== Caenorhabditis elegans CELE_H28G03.2 WW domain-binding protein 11 ==

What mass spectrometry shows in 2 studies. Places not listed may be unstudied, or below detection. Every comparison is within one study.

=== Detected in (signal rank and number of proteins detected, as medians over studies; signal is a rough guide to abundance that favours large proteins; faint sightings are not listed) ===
- whole animal  rank 3200 of 6000 (1 study)
- young adult  rank 3700 of 5400 (1 study)

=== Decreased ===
- whole Caenorhabditis elegans worms | ufd-3 mutant vs wild type | 2.2-fold (n=3)